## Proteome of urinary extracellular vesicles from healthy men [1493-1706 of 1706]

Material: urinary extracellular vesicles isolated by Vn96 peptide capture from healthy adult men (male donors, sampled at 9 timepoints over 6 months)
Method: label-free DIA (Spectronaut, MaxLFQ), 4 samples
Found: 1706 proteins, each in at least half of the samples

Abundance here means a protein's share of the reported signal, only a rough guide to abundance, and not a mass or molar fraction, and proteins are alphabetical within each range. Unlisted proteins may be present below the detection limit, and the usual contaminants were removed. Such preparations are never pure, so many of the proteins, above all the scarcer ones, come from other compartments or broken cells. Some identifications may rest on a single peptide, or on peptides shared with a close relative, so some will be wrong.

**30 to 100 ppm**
ADAM22; AIDA; AP1G1; APOA5; APPL2; ATP6V1C2; BIN1; C2orf72; CA12; CAT; CCS; CHP1; CPAMD8; CRIP2; CRK; CRTAC1; CTSG; DARS1; DBNL; DERA; DNAJA1; DYNLL1; EIF3I; ENTPD5.
FH; GALNT16; GAMT; GFPT1; GGPS1; GIPC2; GLRX; GMDS; GMPR; GSTK1; GYG1; HADHA; HEBP2; HGD; HSPA4L; HTRA1; IGKV1-17; ILF2; IMPA1; KIF3A; KIF3B; KIFAP3; LCN2; LGALS8.
LRFN3; MINDY1; MPI; MUC5B; MYG1; MYO6; NAP1L4; NAXD; NDRG2; NGFR; NT5C2; OVCH2; P3H1; PAIP1; PARD6B; PCYT2; PDLIM5; PFAS; PFKFB2; PLIN4; PLS1; PPL; PPP1R21; PRKCD.
PRKCE; PRNP; PROC; PRPS2; PSEN1; PSMB3; PSMC2; PSMC3; PSMD12; PTPN13; QNG1; RAB12; RABGGTA; RACK1; RAP2B; RARRES2; RIPOR1; RO60; RPL11; RPL12; RPL22; RPL30; RPLP2; RPS3A.
RPS5; RTRAF; S100A16; SAR1A; SARS1; SEPTIN7; SHPK; SLC30A7; SLC31A1; SLC39A14; SNX1; SPR; ST14; STAT3; STX4; TBC1D13; TBCD; TINAGL1; TLR3; TMEM109; TPBGL; TSNAX; TSPAN9; TST.
TXNDC5; USO1; VBP1; VIM; XPO7; XYLB.

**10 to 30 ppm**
ACSF2; ACTN1; AK4; ALDH1A3; AP1M1; ARFIP1; ATG3; ATP5PO; AZU1; B4GALT4; BPGM; C8B; CES2.
CFH; CORO1C; COX4I1; CPNE6; CRNN; CSRP1; CTDSP2; CYB5R3; CYP4A11; DNAJB6; ECI1; ECM1; EFR3A.
EIF3E; ERO1A; FLRT3; GALNT7; HMGCL; HSPA9; KMO; KPNA1; KYNU; LAMA1; MAOB; MGP; MLPH.
MTAP; MTHFS; NF2; NPEPL1; PDIA6; PPP2CB; PPP2R5A; PPP2R5E; PRKAR1A; PYCR3; RAB22A; RABGGTB; RPS4X.
RPS8; SCCPDH; SEC13; SEC14L2; SEC22B; SERPINA10; SERPINB9; SUCLG2; TNFRSF11B; TRMT112; UBXN6; VAC14; WFDC2.

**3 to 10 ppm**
ACSM2A; ALDH3A2; BNIPL; CACNA2D2; CAPN6; CLIC3; CUL3; DHRS11; DSG3; GARS1; HRG; MYH10; PYGL; RAB3A; RPS13; STXBP4; TOR1A; UBA5; VARS1; VPS18.

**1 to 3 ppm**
KLKB1; SOD1.

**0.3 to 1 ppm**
RPS17.